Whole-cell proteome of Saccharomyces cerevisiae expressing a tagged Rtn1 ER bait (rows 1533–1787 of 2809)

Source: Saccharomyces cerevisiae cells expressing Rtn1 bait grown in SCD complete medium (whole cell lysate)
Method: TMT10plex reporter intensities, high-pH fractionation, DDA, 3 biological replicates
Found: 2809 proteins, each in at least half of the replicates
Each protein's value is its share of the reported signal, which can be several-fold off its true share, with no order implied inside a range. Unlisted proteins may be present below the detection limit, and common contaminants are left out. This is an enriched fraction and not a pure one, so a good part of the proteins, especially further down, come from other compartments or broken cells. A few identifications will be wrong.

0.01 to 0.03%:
AAT1: usual location: mitochondrion; AGE2: usual location: cytoplasm and Golgi; AIM3: usual location: membrane raft; AIR2: usual location: nucleus; ALD3: usual location: cytoplasm; APM1: usual location: cytoplasmic vesicle and clathrin-coated vesicle membrane; APT1: usual location: cytoplasm and nucleus; ARP4: usual location: nucleus; ARP9: usual location: nucleus; ASK10: usual location: cytoplasm; ATG20: usual location: endosome membrane and preautophagosomal structure membrane; ATP11: usual location: mitochondrion; ATP15: usual location: mitochondrion; ATP7: usual location: mitochondrion; AVL9: usual location: cytoplasm; AVT1: usual location: vacuole; BAP2: usual location: cell membrane; BDP1: usual location: nucleus; BET3: usual location: Golgi and endoplasmic reticulum; BNA1: usual location: cytoplasm and nucleus; BSP1: usual location: cytoplasm and cytoskeleton; BUR6: usual location: nucleus; CAF40: usual location: cytoplasm and nucleus.
CDC24; CDC42: usual location: cell membrane; CDC9: usual location: mitochondrion and nucleus; CEX1: usual location: cytoplasm; CFT1: usual location: nucleus; CFT2: usual location: nucleus; CHS3: usual location: cell membrane and bud neck; CKB1; CKI1: usual location: cytoplasm; CKS1; COG7: usual location: Golgi; COQ5: usual location: mitochondrion; COQ9: usual location: mitochondrion; COX5A: usual location: mitochondrion; COX5B: usual location: mitochondrion; CPS1: usual location: vacuole; CRH1: usual location: secreted and cell wall; CRZ1: usual location: nucleus and cytoplasm; CTK1: usual location: nucleus and nucleolus; CTP1: usual location: mitochondrion; CYB2: usual location: mitochondrion; DBF2: usual location: cytoplasm and cytoskeleton; DCR2: usual location: cytoplasm.
DDP1: usual location: cytoplasm and nucleus; DEG1: usual location: nucleus; DHR2: usual location: nucleus and nucleolus; DPP1: usual location: vacuole; DRE2: usual location: cytoplasm and mitochondrion; DTD1: usual location: cytoplasm; EHT1; EPS1: usual location: endoplasmic reticulum; ERG27: usual location: endoplasmic reticulum and lipid droplet; ESC1: usual location: nucleus; ESL2: usual location: cytoplasm and nucleus; FAL1: usual location: nucleus and nucleolus; FAP7: usual location: cytoplasm and nucleus; FMP10: usual location: mitochondrion; FMP52: usual location: mitochondrion; FOL2; FPK1: usual location: cytoplasm and cell membrane; FUS3: usual location: nucleus and cytoplasm; GAD1; GCD14: usual location: nucleus; GDA1: usual location: Golgi; GIM3; GPD2: usual location: cytoplasm and mitochondrion.
HBS1: usual location: cytoplasm; HEH2: usual location: nucleus; HFD1: usual location: lipid droplet and mitochondrion; HMF1: usual location: cytoplasm and nucleus; HSF1: usual location: nucleus; HSP31: usual location: cytoplasm and p-body; IES1: usual location: nucleus; IML1: usual location: vacuole; IMP3: usual location: nucleus and nucleolus; INH1: usual location: mitochondrion; INM2; INP52: usual location: cytoplasm and cytoskeleton; IOC3: usual location: nucleus; IRA2: usual location: cytoplasm; IRC5: usual location: nucleus; IVY1: usual location: vacuole; LAM6: usual location: endoplasmic reticulum; LCP5: usual location: nucleus and nucleolus; LSM7: usual location: nucleus and nucleolus; LYP1: usual location: membrane; MAD2: usual location: nucleus; MDJ1: usual location: mitochondrion; MDS3: usual location: cytoplasm.
MET1; MET7: usual location: mitochondrion and cytoplasm; MGR1: usual location: mitochondrion; MOT1: usual location: mitochondrion and nucleus; MPP6: usual location: nucleus; MPT5: usual location: cytoplasm; MRP13: usual location: mitochondrion; MRPL13: usual location: mitochondrion; MRPL16: usual location: mitochondrion; MRPL17: usual location: mitochondrion; MRPL51: usual location: mitochondrion; MRPL8: usual location: mitochondrion; MRPS35: usual location: mitochondrion; MSC7: usual location: endoplasmic reticulum; MSN4: usual location: cytoplasm and nucleus; MTF2: usual location: mitochondrion; MVP1: usual location: cytoplasm and endosome membrane; NAB3: usual location: nucleus and nucleoplasm; NAT3: usual location: cytoplasm; NBR9: usual location: cytoplasm; NCA2: usual location: mitochondrion; NCB2: usual location: nucleus; NFS1: usual location: mitochondrion.
NMD3: usual location: cytoplasm and nucleus; NOP8: usual location: nucleus and nucleolus; NST1: usual location: cytoplasm; NUP49: usual location: nucleus and nuclear pore complex; NUP85: usual location: nucleus and nuclear pore complex; OMA1: usual location: mitochondrion; OPI10: usual location: cytoplasm and nucleus; ORC2: usual location: nucleus; OSH3: usual location: cytoplasm and endoplasmic reticulum; PAF1: usual location: nucleus and nucleoplasm; PBS2: usual location: cytoplasm; PCL6: usual location: cytoplasm and nucleus; PDP3: usual location: nucleus and cytoplasm; PDR1: usual location: nucleus; PDX3: usual location: mitochondrion; PHO2: usual location: nucleus; PHO4: usual location: cytoplasm and nucleus; PHO8: usual location: vacuole and cytoplasm; PIB2: usual location: vacuole; POP1: usual location: cytoplasm and nucleus; PRP11: usual location: nucleus; PRP2: usual location: nucleus; PRP8: usual location: nucleus.
PRR1: usual location: cytoplasm; PRS1: usual location: cytoplasm; PSD1: usual location: mitochondrion and lipid droplet; PSK2: usual location: cytoplasm; PTC3: usual location: cytoplasm and nucleus; PTP1: usual location: cytoplasm; PXL1; QNS1; RAD27: usual location: nucleus and nucleolus; RBG2: usual location: cytoplasm; RCN2: usual location: cytoplasm; RDL1: usual location: mitochondrion; RFC5: usual location: nucleus; RGA2; RGC1: usual location: cytoplasm; RGR1: usual location: nucleus; RHO3: usual location: cell membrane; RHO5: usual location: membrane and mitochondrion; RIB1; RNQ1: usual location: cytoplasm and nucleus; ROT2: usual location: endoplasmic reticulum; RPA12: usual location: nucleus and nucleolus; RPC34: usual location: nucleus.
RPF1: usual location: nucleus and nucleolus; RPF2: usual location: nucleus and nucleolus; RPL38: usual location: cytoplasm; RPN12; RPN8; RRP36: usual location: nucleus and nucleolus; RRP40: usual location: cytoplasm and nucleus; RSC2: usual location: nucleus; RSC4: usual location: nucleus; RTG2; RUB1; RUD3: usual location: Golgi; SAC1: usual location: endoplasmic reticulum and Golgi; SCH9; SEC9; SED5: usual location: membrane and Golgi; SET3; SFH1: usual location: nucleus; SFH5: usual location: cytoplasm and endoplasmic reticulum; SGM1: usual location: Golgi; SIF2: usual location: nucleus; SIN4: usual location: nucleus; SIT4: usual location: cytoplasm.
SKG1: usual location: cell membrane and bud membrane; SKG3: usual location: cytoplasm and bud neck; SKI6: usual location: cytoplasm and nucleus; SLH1: usual location: cytoplasm and cytosol; SLY1: usual location: cytoplasm and membrane; SMB1: usual location: nucleus and cytoplasm; SMI1: usual location: nucleus; SMM1: usual location: cytoplasm and nucleus; SNU114: usual location: nucleus; SNU23: usual location: nucleus; SNU71: usual location: cytoplasm and nucleus; SPE3; SPO14; SPT2: usual location: nucleus; SPT20: usual location: nucleus; SPT7: usual location: nucleus; SQS1: usual location: cytoplasm and nucleus; STE18: usual location: membrane; STV1: usual location: endosome membrane and Golgi; SWI4; SWP82: usual location: nucleus; TAF6: usual location: nucleus and cytoplasm; TCO89: usual location: cell membrane and vacuole.
TES1: usual location: peroxisome; TFB1: usual location: nucleus; THI80; THP3: usual location: nucleus; TIM11: usual location: mitochondrion; TIM54: usual location: mitochondrion; TIP20: usual location: endoplasmic reticulum; TOA2: usual location: cytoplasm and nucleus; TOF1: usual location: nucleus; TOR1: usual location: cell membrane and vacuole; TOS1: usual location: secreted and cell wall; TPO3: usual location: cell membrane; TRM732: usual location: cytoplasm; TSC10: usual location: endoplasmic reticulum; UTP25: usual location: nucleus and nucleolus; UTP8: usual location: nucleus and nucleolus; VMA7: usual location: vacuole; VPS25: usual location: cytoplasm and endosome membrane; VPS5: usual location: cytoplasm and Golgi; VPS54: usual location: Golgi and endosome membrane; VPS64: usual location: endoplasmic reticulum; VRP1: usual location: cytoplasm and cytoskeleton; WHI4: usual location: cytoplasm.
YAP1801: usual location: bud and bud neck; YAP1802: usual location: bud and bud neck; YBP1: usual location: cytoplasm; YDR222W: usual location: cytoplasm; YER034W; YGL117W; YGL185C; YGR017W; YGR283C: usual location: nucleus and nucleolus; YHR045W: usual location: membrane; YKE2: usual location: nucleus; YME2: usual location: mitochondrion; YML119W; YMR315W; YOL057W: usual location: cytoplasm; YOR131C: usual location: cytoplasm and nucleus; YPL067C: usual location: cytoplasm; YPL245W: usual location: cytoplasm and nucleus; YPR089W: usual location: Golgi; YPT10: usual location: cell membrane and vesicle; YPT6: usual location: cell membrane; YPT7: usual location: late endosome and vacuole; YRA2: usual location: nucleus.
YTA7: usual location: chromosome and centromere; YTM1: usual location: nucleus and nucleolus.